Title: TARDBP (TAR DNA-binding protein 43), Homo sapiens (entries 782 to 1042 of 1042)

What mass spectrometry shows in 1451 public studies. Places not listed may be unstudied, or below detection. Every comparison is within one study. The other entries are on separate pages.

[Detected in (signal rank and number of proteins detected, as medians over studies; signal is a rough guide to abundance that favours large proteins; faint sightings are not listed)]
interventricular septum; rank 2000 of 5400 (1 study)
subcutaneous adipose tissue; rank 1700 of 3900 (2 studies, 1600 to 1900)
Purkinje cells; rank 1600 of 3400 (1 study)
parietal cortex; rank 1700 of 3700 (1 study)
monocyte-derived dendritic cells; rank 1300 of 2100 (1 study)
colorectal adenoma; rank 2000 of 5200 (2 studies, 1500 to 2500)
myocardium; rank 1500 of 2800 (1 study)
HEK293A cells; rank 1800 of 4400 (1 study)
pancreatic tumor; rank 1400 of 2600 (3 studies, 1200 to 2500)
urothelial tumor cells; rank 1700 of 3700 (1 study)
hESC-derived organoids; rank 2400 of 7200 (1 study)
skeletal muscle myotubes; rank 1600 of 3400 (2 studies, 1600 to 1700)
carotid artery; rank 1300 of 2200 (1 study)
vertebra bone marrow; rank 2100 of 5400 (1 study)
premotor cortex; rank 1700 of 3700 (1 study)
OCI-Ly1 cells; rank 2500 of 7900 (1 study)
hippocampus; rank 1900 of 4200 (3 studies, 1800 to 2200)
cancer-associated fibroblasts; rank 2400 of 6700 (2 studies, 2200 to 2500)
brainstem; rank 1800 of 4000 (1 study)
pancreatic tumor stroma; rank 1300 of 1900 (1 study)
VL-17A cells; rank 2300 of 6100 (1 study)
amnion; rank 1300 of 2100 (1 study)
NUGC cells; rank 1400 of 2200 (1 study)
pleura; rank 2200 of 5500 (1 study)
gingival crevicular fluid (Homo sapiens with microbial community); rank 1500 of 2500 (1 study)
stem cell-derived cerebral organoids; rank 2200 of 5600 (1 study)
sonicate fluid; rank 1600 of 2700 (1 study)
tear fluid; rank 1700 of 3100 (2 studies, 1600 to 1700)
infrarenal aorta; rank 1400 of 2300 (1 study)
liver spheroids; rank 1800 of 3700 (2 studies, 950 to 2700)
MKN45 cells; rank 1500 of 2400 (1 study)
HFE145 cells; rank 1500 of 2400 (1 study)
AML blasts; rank 2300 of 5800 (2 studies, 430 to 4200)
right atrial appendage; rank 1900 of 3900 (1 study)
visceral adipose tissue; rank 1500 of 2400 (2 studies, 1400 to 1600)
valve interstitial cells; rank 2700 of 7600 (1 study)
skull bone marrow; rank 2100 of 4300 (1 study)
pelvis bone marrow; rank 2300 of 5500 (1 study)
TEX cells; rank 2600 of 6800 (1 study)
macrophages; rank 1900 of 3600 (2 studies, 1800 to 2000)
motor cortex; rank 1800 of 3000 (1 study)
hepatocyte-like cells; rank 1800 of 3300 (1 study)
RMG-1 cells; rank 1600 of 2500 (1 study)
blood; rank 1900 of 3400 (1 study)
hepatic progenitor cells; rank 1900 of 3400 (1 study)
temporal lobe; rank 2000 of 3800 (1 study)
adipocytes; rank 1900 of 3000 (1 study)
telencephalic organoids; rank 2700 of 5900 (1 study)
epidermis of skin equivalent; rank 2200 of 3700 (1 study)
nasal mucosa; rank 2400 of 4000 (1 study)
substantia nigra; rank 2700 of 5000 (2 studies, 1900 to 3600)
K029A cells; rank 3100 of 6600 (1 study)
sperm; rank 2800 of 5000 (4 studies, 2300 to 3200)
HFF cells infected with parasites (Toxoplasma gondii with Homo sapiens); rank 2500 of 4000 (1 study)
stem cell-derived islets; rank 3200 of 4700 (1 study)
cultured breast cell line; rank 3900 of 6900 (1 study)
cultured adipocytes; rank 3800 of 6000 (1 study)
hippocampal graft (Homo sapiens with Mus musculus); rank 4700 of 7600 (1 study)

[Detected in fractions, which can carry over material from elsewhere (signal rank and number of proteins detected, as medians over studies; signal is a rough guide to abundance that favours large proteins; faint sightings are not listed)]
HEK293F cells, nucleus; rank 130 of 5100 (1 study)
BEAS-2B cells, nucleus; rank 110 of 3600 (1 study)
frontal cortex, sarkosyl-insoluble fraction; rank 98 of 2100 (1 study)
SU-DHL-5 cells, chromatin; rank 120 of 3400 (1 study)
KU812 cells, RNA-binding proteome; rank 83 of 1400 (1 study)
cerebral cortex, sarkosyl-insoluble fraction; rank 96 of 1800 (1 study)
foreskin fibroblasts, nucleus; rank 160 of 4500 (1 study)
naive pluripotent stem cells, chromatin; rank 200 of 5600 (1 study)
rhabdomyosarcoma cells, membranes; rank 210 of 4500 (1 study)
MDA-MB-231 cells, nucleus; rank 250 of 4600 (1 study)
fetal cortex cerebroids, soluble ECM fraction; rank 210 of 2800 (1 study)
U2OS cells, chromatin; rank 240 of 3600 (2 studies, 190 to 290)
IMR-90 cells, insoluble fraction; rank 350 of 7300 (1 study)
KBM-7 cells, chromatin; rank 250 of 3200 (1 study)
HEK293 cells, nucleoplasm; rank 280 of 3700 (2 studies, 210 to 340)
Jurkat cells, nucleus; rank 200 of 1900 (1 study)
P493-6 cells, membranes; rank 250 of 2700 (1 study)
HEK293T cells, gel filtration complex fractions; rank 200 of 1500 (1 study)
HEK293 cells, Sarkosyl-soluble fraction; rank 300 of 3300 (1 study)
U2OS cells, nucleus; rank 250 of 2300 (2 studies, 210 to 300)
kidney organoids, cellular fraction; rank 350 of 4100 (1 study)
pancreatic cancer cell lines, nucleus; rank 290 of 2800 (1 study)
SHEP21N cells, membranes; rank 330 of 3200 (1 study)
Man-13 embryonic stem cells, culture medium; rank 280 of 2300 (1 study)
HEK293 cells, chromatin; rank 390 of 4500 (1 study)
U2OS cells, microtubule-enriched residue; rank 310 of 2800 (1 study)
kidney organoids, extracellular matrix; rank 350 of 3500 (1 study)
A549 cells, nucleus; rank 240 of 1500 (1 study)
kidney tubulointerstitium, extracellular matrix-enriched fraction; rank 250 of 1500 (1 study)
HAP1 cells, nucleus; rank 330 of 2400 (1 study)
fibroblasts, nucleus; rank 550 of 6600 (1 study)
fibroblasts, nucleus (Homo sapiens with Murine respirovirus); rank 550 of 6600 (1 study)
REH cells, nucleus; rank 250 of 1400 (1 study)
HD-MB03 cells, nucleus; rank 330 of 2200 (1 study)
K562 cells, lysosomal insoluble fraction; rank 440 of 3600 (1 study)
Huh7 cells, nucleus; rank 480 of 4200 (1 study)
glioblastoma cells, mitochondria-associated membranes; rank 660 of 7500 (1 study)
HCT116 cells, nucleus; rank 480 of 3500 (3 studies, 260 to 910)
fibroblasts, mitochondria; rank 400 of 2300 (1 study)
U2OS cells, SDS-insoluble fraction; rank 260 of 1000 (1 study)
KE-37 cells, centrosomes; rank 460 of 3000 (1 study)
HEK293T cells, FUS droplets; rank 420 of 2400 (1 study)
virions (Zaire ebolavirus with Homo sapiens); rank 500 of 3300 (1 study)
brain, sarkosyl-insoluble fraction; rank 440 of 2500 (1 study)
iPSC-derived cardiac fibroblast matrix, decellularized extracellular matrix; rank 680 of 5700 (1 study)
16HBE14o- cells, microvesicles; rank 570 of 3800 (1 study)
cerebral cortex, microvessels; rank 720 of 6100 (1 study)
NCI-H358 cells in decellularized lung scaffold, extracellular matrix extract (Homo sapiens with Rattus norvegicus); rank 510 of 3000 (1 study)
HL-60 cells, nucleus; rank 380 of 1600 (2 studies, 350 to 410)
RPE1 cells, chromatin; rank 660 of 4600 (1 study)
iPSC-derived motor neurons, synaptosomes; rank 560 of 3300 (1 study)
NCCIT cells, membranes; rank 570 of 3400 (1 study)
BLaER1 cells, chromatin; rank 680 of 4800 (1 study)
KG-1a cells, SMA-resistant membranes; rank 520 of 2700 (1 study)
foreskin fibroblasts, cytoplasm; rank 780 of 5900 (1 study)
HCT116 cells, cytoplasm; rank 590 of 3200 (1 study)
MM.1S cells, cell surface; rank 560 of 2900 (1 study)
HEK293F cells, sucrose cushion pellet; rank 480 of 2000 (1 study)
PNT2 cells, membranes; rank 600 of 3000 (1 study)
HEK293 cells, soluble fraction; rank 730 of 4300 (1 study)
HEK293F cells, cytoplasm; rank 840 of 5700 (1 study)
AMO-1 cells, cell surface; rank 650 of 3300 (2 studies, 620 to 680)
PC-3 cells, membranes; rank 770 of 4600 (1 study)
HEK293 cells, exported nanoparticle-condensate complexes; rank 580 of 2500 (1 study)
engineered vascular tissue, ECM-enriched extract (guanidine); rank 1000 of 7800 (1 study)
iPSC-derived cortical neurons, insoluble fraction; rank 670 of 3200 (1 study)
RPE1 cells, DNA-protein cross-links; rank 570 of 2200 (1 study)
angular gyrus, sarkosyl-insoluble fraction; rank 1100 of 7500 (1 study)
HEK293F cells, cytosol; rank 660 of 2900 (1 study)
K562 cells, NP-40-soluble fraction; rank 910 of 5400 (1 study)
NGP cells, plasma membrane; rank 940 of 5500 (1 study)
retina, lysis buffer extract; rank 880 of 4400 (1 study)
HEK293 cells, polysome fractions 9-10; rank 740 of 2900 (1 study)
HCT116 cells, membranes; rank 860 of 3800 (1 study)
U2OS cells, mitochondria-enriched membranes; rank 870 of 3900 (1 study)
pancreatic ductal adenocarcinoma cells, secretome; rank 810 of 3100 (1 study)
engineered vascular tissue, soluble extract; rank 1300 of 8100 (1 study)
HEK293F cells, microsomes; rank 880 of 3500 (1 study)
ASC52telo cells, extracellular vesicles; rank 920 of 3700 (1 study)
K562 cells, lysosomes; rank 920 of 3700 (1 study)
fetal cortex cerebroids, cellular CHAPS-soluble fraction; rank 800 of 2700 (1 study)
H1299 cells, nuclear inclusions; rank 910 of 3300 (1 study)
MDA-MB-231 cells, membranes; rank 1000 of 4300 (1 study)
Jurkat cells, extracellular vesicles; rank 1100 of 4600 (1 study)
NLF cells, plasma membrane; rank 1100 of 4300 (1 study)
retina, RIPA buffer extract; rank 1200 of 4600 (1 study)
U2OS cells, mitochondrial membranes; rank 1100 of 3600 (1 study)
16HBE14o- cells, microvesicles (Homo sapiens with Mycobacteroides abscessus); rank 1300 of 4500 (1 study)
LS1034 cells, culture medium; rank 1400 of 5700 (1 study)
angular gyrus, Sarkosyl-soluble fraction; rank 1200 of 4000 (1 study)
neuroblastoma xenograft, plasma membrane; rank 1300 of 4400 (1 study)
IMR-90 cells, soluble fraction; rank 1600 of 7100 (1 study)
LAPC-4 cells, extracellular vesicles; rank 1500 of 5600 (1 study)
HEK293 cells, mitochondria; rank 1900 of 7000 (2 studies, 1800 to 2000)
A549 cells, early endosomes (Homo sapiens with Influenza A virus); rank 2200 of 7400 (1 study)

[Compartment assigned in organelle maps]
nucleus; U2OS cells, MRC-5 cells, fibroblasts, HEK293 cells, SGBS adipocytes, SGBS preadipocytes, THP-1 cells, iNeurons, HCT116 cells, CFBE41o- cells
nucleus, including speckles; HCC827 cells, MCF7 cells, NCI-H322 cells, U251 cells

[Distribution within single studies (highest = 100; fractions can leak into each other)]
bone cancer cell lines 100, endometrium cancer cell lines 83, esophagus cancer cell lines 76, autonomic ganglia cancer cell lines 74, down to kidney cancer cell lines 45
embryoid bodies 100, induced pluripotent stem cells 74, foreskin fibroblasts 55
HPAC cells 100, SW1990 cells 51, AsPC-1 cells 32, MIA PaCa-2 cells 26, down to PANC-1 cells 14
PANC-1 cells 100, PANC-1 and stellate cell co-culture 69, pancreatic stellate cells 38
fractions of neural stem cells: nucleus 100, whole 57, cytosol 34
fractions of MDA-MB-231 cells: small extracellular vesicles 100, blebbisomes 55, motile vesicles 31, large extracellular vesicles 9

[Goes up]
embryoid bodies vs iPSCs, in embryoid bodies differentiated from human hi12 iPSCs vs human hi12 induced pluripotent stem cells: 1.3-fold (n=3)
Httex1 72Q vs Httex1 16Q, in urea-soluble insoluble fraction of human HEK293 cells transfected with huntingtin exon 1 constructs: 8.4-fold (n=3)
Httex1 72Q-GFP vs GFP alone, in urea-soluble insoluble fraction of human HEK293 cells transfected with huntingtin exon 1 constructs: 2.8-fold (n=3)
MLN4924 vs DMSO in complete medium, in human HEK293T cells: 1.5-fold (n=4)
MG132 vs DMSO in cysteine-free medium, in human HEK293T cells: 1.5-fold (n=4)
HNF4A DNA-binding domain deletion vs wild type, at day 9, in hepatic progenitor cells (day 9 of differentiation) derived from human embryonic stem cells: 2-fold (n=4)
HNF4A DNA-binding domain deletion vs wild type, at day 16, in immature hepatocytes (day 16 of differentiation) derived from human embryonic stem cells: 1.6-fold (n=4)
poliovirus (4 h) vs mock, in polysomes isolated from human Huh7 cells: 6.2-fold (n=3)
iPSC 201B7 vs parental dermal fibroblasts, in human induced pluripotent stem cells 201B7 vs human dermal fibroblasts HDF1388 in culture: 2.6-fold (n=3)
JC polyomavirus infection (day 14) vs mock infection, in small extracellular vesicles from the supernatant of human iPSC-derived astrocytes: 1.9-fold (n=4)
day 3 vs day 0 of doxycycline-induced NGN3 differentiation, in human NGN3-inducible iPSC-derived neurons (NGN3m line) differentiated in culture: 2.3-fold (n=3)
day 5 vs day 0 of doxycycline-induced NGN3 differentiation, in human NGN3-inducible iPSC-derived neurons (NGN3m line) differentiated in culture: 2.3-fold (n=3)
day 7 of differentiation vs day 0 iPSCs, in human Ff-I01 iPSCs differentiated into hepatocyte-like cells in 2D culture: 1.6-fold (n=3)
day 9 of differentiation vs day 0 iPSCs, in human Ff-I01 iPSCs differentiated into hepatocyte-like cells in 2D culture: 1.5-fold (n=3)
day 11 of differentiation vs day 0 iPSCs, in human Ff-I01 iPSCs differentiated into hepatocyte-like cells in 2D culture: 1.3-fold (n=3)
lymphocyte-rich hepatocellular carcinoma vs adjacent normal tissue, in formalin-fixed paraffin-embedded liver tissue from patients with hepatocellular carcinoma: 1.8-fold (n=13)
fibrotic uninvolved airways vs non-fibrotic control airways, in airway cells laser-microdissected from human lung tissue sections: quantified only in Fibrotic uninvolved (n=6)
large cell neuroendocrine carcinoma vs adenocarcinoma, in early-stage non-small cell lung cancer tumours: 1.3-fold (n=10)
acinar cell carcinoma vs normal, in formalin-fixed paraffin-embedded pancreas tissue from people: 1.7-fold (n=9)
pancreatoblastoma vs normal, in formalin-fixed paraffin-embedded pancreas tissue from people: 2-fold (n=9)
formic acid vs water resuspension of the pellet, in proteinase K-resistant amyloid-enriched pellet from human RT4 bladder cancer cells: quantified only in Formic acid (n=3)
synovial sarcoma vs undifferentiated pleomorphic sarcoma, in formalin-fixed paraffin-embedded soft tissue sarcoma tumours from patients: 1.7-fold (n=8)
TNF plus Smac mimetic plus IDN-6556 (7 h) vs untreated, in culture supernatant of human U937 cells: 8.1-fold (n=4)
IDN-6556 added to TNF plus Smac mimetic (7 h), in culture supernatant of human U937 cells: 4.2-fold (n=4)
stage T2-T3 grade 3 vs stage Ta grade 1 tumours, in urothelial bladder cancer tissue from patients: 2-fold (n=6)

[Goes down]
EBV infection (14 days) vs uninfected, in primary B cells isolated from human peripheral blood and cultured: 1.3-fold (n=3)
EBV infection (28 days) vs uninfected, in primary B cells isolated from human peripheral blood and cultured: 1.4-fold (n=3)
adipogenic differentiation (14 days) vs undifferentiated, in human bone marrow-derived mesenchymal stromal cells expanded in culture: 1.5-fold (n=5)
c9+FTLD-TDP vs healthy control, in brain tissue from human donors: 1.9-fold (n=10)
cerebral amyloid angiopathy vs non-demented controls (Braak 0-3), in frontal cortex tissue homogenates from human donors: 2.4-fold (n=5)
day 12 of hepatogenic differentiation vs day 0 undifferentiated, in human induced pluripotent stem cells undergoing hepatogenic differentiation: 2-fold (n=4)
day 12 of HC3X differentiation vs day 0 undifferentiated, in human induced pluripotent stem cells undergoing hepatogenic differentiation: 2.5-fold (n=4)
day 20 of HC3X differentiation vs day 0 undifferentiated, in human induced pluripotent stem cells undergoing hepatogenic differentiation: 3.2-fold (n=4)
ionizing radiation-induced senescence vs proliferating cells, in human hTERT RPE-1 retinal pigment epithelial cells: 1.8-fold (n=4)
day 40 neurons vs undifferentiated iPSCs, in human iPSC-derived NGN2-induced glial-free excitatory neurons (igNeurons) differentiated from iPSCs: 2.5-fold (n=3)
day 14 of neuronal induction vs undifferentiated iPSCs, in human iPSC-derived cells carrying doxycycline-inducible NGN2, cultured feeder-free: 1.6-fold (n=3)
day 60 vs day 5 of maturation, cTnC D65A mutant, in human iPSC-derived cardiomyocytes: 1.6-fold (n=3)
iPSC-derived endothelial cells (day 21) vs undifferentiated iPSCs, in human iPSC-derived endothelial cells vs human induced pluripotent stem cells: 1.9-fold (n=3)
day 28 of neuronal differentiation vs undifferentiated iPSCs, in human KOLF2.1J iPSCs differentiated into neurons in culture: 1.5-fold (n=5)
day 21 of differentiation vs day 0 iPSCs, in human Ff-I01 iPSCs differentiated into hepatocyte-like cells in 2D culture: 1.4-fold (n=3)
heat shock (0 h recovery) vs mock shock, in NP-40-soluble proteins of human K562 cells: 2.6-fold (n=3)
heat shock (1 h recovery) vs mock shock, in NP-40-soluble proteins of human K562 cells: 2.1-fold (n=3)
heat shock (2 h recovery) vs mock shock, in NP-40-soluble proteins of human K562 cells: 1.9-fold (n=3)
heat shock (3 h recovery) vs mock shock, in NP-40-soluble proteins of human K562 cells: 1.9-fold (n=3)
MYLIP knockdown vs non-targeting control, in lysosomes isolated by Lyso-IP from human K562 CRISPRi cells (total lysosomal extract): 1.3-fold (n=3)
ATP6V1E1 knockdown vs non-targeting control, in lysosomes isolated by Lyso-IP from human K562 CRISPRi cells (total lysosomal extract): 1.9-fold (n=3)
M1 macrophages vs monocytes, in monocyte-derived myeloid cells from healthy human blood donors vs monocytes from healthy human blood donors: 2.4-fold (n=3)
M2 macrophages vs monocytes, in monocyte-derived myeloid cells from healthy human blood donors vs monocytes from healthy human blood donors: 2.1-fold (n=3)
palbociclib (7 days) vs DMSO, in serum-containing medium, in human MDA-MB-231 breast cancer cells: 1.6-fold (n=2)
palbociclib (7 days) vs DMSO, serum-free medium for the last 24 h, in human MDA-MB-231 breast cancer cells: 1.5-fold (n=3)
CPYPP (10 µM, 24 h) vs untreated, in human MDA-MB-435 cells: 2.2-fold (n=2)
10 nM crenolanib plus 50 nM HPI-1 vs DMSO control, in extracellular vesicles secreted by human MOLM-14 acute myeloid leukemia cells: 1.3-fold (n=3)
day 59 duct-like organoids vs day 13 pancreatic progenitors, in pancreatic cells differentiated in vitro from human embryonic stem cell line HUES8: 1.3-fold (n=3)
day 18 vs day 0 of neuronal induction, 2D culture, in human ReNcell neural stem cells differentiated into neurons: 1.4-fold (n=2)
palbociclib 6 days vs 2 days, in human RPE1 cells arrested in G1 with palbociclib: 1.5-fold (n=3)
palbociclib alone (enlarged) vs palbociclib plus Torin1 for 6 days, in human RPE1 cells arrested in G1 with palbociclib: 1.5-fold (n=3)
enlarged cells vs contact-inhibited cells, both in palbociclib for 6 days, in human RPE1 cells arrested in G1 with palbociclib: 1.3-fold (n=3)
ST8Sia2 siRNA silencing vs transfection reagent alone, both infected with T. cruzi, in human SH-SY5Y neuroblastoma cells infected with Trypanosoma cruzi: 1.9-fold (n=3)
2 days after wounding vs 1 day after wounding, in full-thickness skin biopsies from leg wounds of healthy older adults: 1.4-fold (n=14)
Sertoli cell only syndrome vs obstructive azoospermia with normal spermatogenesis, in formalin-fixed paraffin-embedded testis biopsies from men with azoospermia: 2-fold (n=9)
Sertoli cell only syndrome vs hypospermatogenesis, in formalin-fixed paraffin-embedded testis biopsies from men with azoospermia: 1.7-fold (n=9)
TNF plus cycloheximide (24 h) vs before treatment, in culture supernatant of human THP-1 cells: 1.8-fold (n=4)
PMA-differentiated M0 macrophages vs undifferentiated THP-1 monocytes, in PMA-differentiated human THP-1 macrophages vs human THP-1 cells: 1.5-fold (n=3)
aging vs control, in human WI-38 fibroblast cells: 1.7-fold

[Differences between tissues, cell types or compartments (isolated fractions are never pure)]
density fraction 8 vs fraction 1, in extracellular vesicles isolated by density gradient from postmortem brain tissue of individuals with Alzheimer's disease: 16-fold higher (n=5)
immune-enriched vs tumor-enriched cellular neighborhood, in archival FFPE triple-negative breast cancer tissue, laser-microdissected cellular neighborhoods: 1.8-fold lower (n=4)
nucleus vs cytosol, resting cells, in Homo sapiens CD4+ T cells: 3.3-fold higher (n=3)
isolated cerebral vessels vs bulk cortical tissue, in cortical brain tissue of healthy adult humans: 4-fold higher (n=4)
nucleus vs cytoplasm in mock-infected cells, in Homo sapiens cultured cells: 9.4-fold higher (n=4)
embryonic stem cells vs foreskin fibroblasts, in Homo sapiens: 1.7-fold higher (n=3)
epithelium overlying fibroblastic foci vs IPF alveoli, in laser-capture microdissected formalin-fixed lung tissue from humans: 1.9-fold higher (n=11)
foreskin fibroblasts vs H9 embryonic stem cells, in Homo sapiens: 1.4-fold lower (n=3)
foreskin fibroblasts vs HS980 embryonic stem cells, in Homo sapiens: 1.5-fold lower (n=3)
nuclear vs cytoplasmic fraction, mock-infected, in Homo sapiens foreskin fibroblasts: 6.7-fold higher (n=3)
nuclear fraction vs cytoplasmic fraction, in Homo sapiens HEK293F cells: 8.1-fold higher (n=4)
HUVECs vs iPSCs, in Homo sapiens: 2.4-fold lower (n=3)
neurites vs somata, wild-type ZNF804A, in Homo sapiens iPSC-derived cortical neurons: 2-fold lower (n=5)
CD44-negative GLAST-negative oligodendrocyte-like cells vs CD44-positive GLAST-positive astrocyte-like cells, in sorted cells of the IDH1-mutant astrocytoma-derived line LGG275 after growth factor withdrawal: 1.8-fold higher (n=3)
low-density vs normal-density neutrophils, both after surgery, in Homo sapiens: 2.3-fold higher (n=4)
blood vessels vs alveoli, in laser-microdissected formalin-fixed paraffin-embedded lung sections from people with idiopathic pulmonary fibrosis: 6.1-fold higher (n=3)
MoVes vs small EVs, in extracellular vesicles from human MDA-MB-231 breast cancer cells: 2.9-fold lower (n=3)
nucleus vs whole cell input, in human neural stem cells: 1.8-fold higher (n=4)
nucleus vs cytosol, in human neural stem cells: 2.8-fold higher (n=4)
hSYN1::dTomato+ neurons vs SOX2::EGFP+ progenitors at day 40, in Homo sapiens: 1.5-fold higher (n=3)
stroma vs tumor epithelium, in Homo sapiens: 1.8-fold lower (n=15)
PC3 vs 22RV1 cells, both vehicle controls in full medium, in Homo sapiens: 1.6-fold higher (n=2)
small extracellular vesicles vs cell lysate, in human SW480 colorectal cancer cells: quantified only in SW480 lysate (n=3)
small membrane-bound remnants vs cell lysate, in human SW620 colorectal cancer cells: 2-fold lower (n=3)
extruded nanovesicles vs whole cell lysate, in Homo sapiens trophectoderm stem cells: 2.8-fold lower (n=5)
extracellular vesicles vs whole cell lysate, in Homo sapiens trophectoderm stem cells: 1.9-fold lower (n=6)

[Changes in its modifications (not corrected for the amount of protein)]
S292 phosphorylation (Q13148): 10% serum (10 min) vs untreated, in human cardiac myocytes (HCM) in culture: 2-fold higher (n=4)
S292 phosphorylation (Q13148): 10% serum (10 min) vs untreated, in human HaCaT cells: 42-fold higher (n=4)
S292 phosphorylation (Q13148): vvDD-IL2 vaccinia virus infection vs mock, in human PANC-1 pancreatic carcinoma cells: 1.6-fold higher (n=4)
S292 phosphorylation (Q13148): okadaic acid vs untreated, in human retinal pigment epithelial cells: 1.7-fold higher (n=3)
S292 phosphorylation (Q13148): DYRK1A(WT)-SFB overexpression vs parental, in human RPE-1 retinal pigment epithelial cells: 1.8-fold lower (n=4)
S292 phosphorylation (Q13148): kinase-dead DYRK1A(K188R)-SFB vs wild-type DYRK1A-SFB overexpression, in human RPE-1 retinal pigment epithelial cells: 1.4-fold higher (n=4)
S92 phosphorylation (Q13148): 30 min anti-IgM stimulation vs unstimulated, both with DMSO solvent, in human BL-2 Burkitt lymphoma cells: 1.5-fold lower (n=2)
S92 phosphorylation (Q13148): vvDD-IL2 vaccinia virus infection vs mock, in human PANC-1 pancreatic carcinoma cells: 1.9-fold lower (n=4)
S92 phosphorylation (Q13148): 8 days vs 0 min of differentiation, in human pluripotent stem cells differentiating into cerebral organoids: 1.3-fold lower (n=4)
S92 phosphorylation (Q13148): LB-100 (4 µM, 12 h) vs untreated, in human SW-480 colorectal adenocarcinoma cells: 1.9-fold higher (n=4)